# RPS8 – Small ribosomal subunit protein eS8 in Bos taurus

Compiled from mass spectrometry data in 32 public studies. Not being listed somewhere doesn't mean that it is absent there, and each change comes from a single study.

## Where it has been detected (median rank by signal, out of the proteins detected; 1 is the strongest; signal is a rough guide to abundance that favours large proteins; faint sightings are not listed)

myoblasts [rank 71 of 4800 (1 study)]
cumulus cells [rank 87 of 2100 (1 study)]
submandibular gland [rank 150 of 3100 (1 study)]
anterior pituitary [rank 190 of 3800 (1 study)]
blastocyst [rank 190 of 2200 (2 studies, 140 to 240)]
endometrial epithelial cells [rank 210 of 1700 (1 study)]
granulosa cells [rank 440 of 4100 (1 study)]
rumen epithelium [rank 440 of 3000 (1 study)]
milk somatic cells [rank 430 of 1500 (1 study)]
sperm [rank 510 of 1700 (3 studies, 450 to 850)]
kidney [rank 920 of 5200 (1 study)]
embryo [rank 610 of 1700 (1 study)]
oocytes [rank 390 of 700 (2 studies, 250 to 530)]
testis [rank 1000 of 4400 (1 study)]
liver [rank 430 of 720 (1 study)]
8-12 cell embryo [rank 660 of 1600 (1 study)]
4-6 cell embryo [rank 730 of 1600 (1 study)]
MDBK cells [rank 1100 of 3100 (1 study)]
corpus luteum [rank 820 of 1700 (1 study)]
MDBK cells (Bos taurus with Caprine alphaherpesvirus 1) [rank 1200 of 3100 (1 study)]
arcuate nucleus [rank 1400 of 4300 (1 study)]
cerebral cortex [rank 840 of 1200 (1 study)]

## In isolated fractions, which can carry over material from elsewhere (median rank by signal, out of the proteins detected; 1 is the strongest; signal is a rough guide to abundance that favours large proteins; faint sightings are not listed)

uterine fluid, extracellular vesicles [rank 82 of 1600 (2 studies, 50 to 120)]
fetal bovine serum, small extracellular vesicles [rank 150 of 800 (1 study)]
liver, membranes [rank 180 of 1000 (1 study)]
ovarian cortex, decellularized extracellular matrix [rank 250 of 1900 (1 study)]
ovarian medulla, decellularized extracellular matrix [rank 290 of 2200 (1 study)]
bone, guanidine HCl extract [rank 160 of 620 (1 study)]
BL20 cells, extracellular vesicles (Bos taurus with Theileria annulata) [rank 230 of 810 (1 study)]
endometrium, decellularized extracellular matrix [rank 360 of 1900 (1 study)]
oviduct, decellularized extracellular matrix [rank 420 of 2500 (1 study)]
heart, mitochondria [rank 760 of 3500 (1 study)]

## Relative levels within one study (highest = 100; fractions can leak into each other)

blastocyst 100, 8-12 cell embryo 32, 4-6 cell embryo 28

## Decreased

corpus luteum of German Fleckvieh dairy cows; estrous cycle day 8-12 vs day 5-7: 1.7-fold (n=8)
primary bovine myoblast lines derived from skeletal muscle and expanded in culture; conventional differentiation medium vs undifferentiated myoblasts in myoblast medium: 1.7-fold (n=2)

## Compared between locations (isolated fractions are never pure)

insoluble fraction of lens cortex fiber cells from bovine lenses; outer cortex region 1 vs outer cortex region 2: 2.7-fold higher (n=4)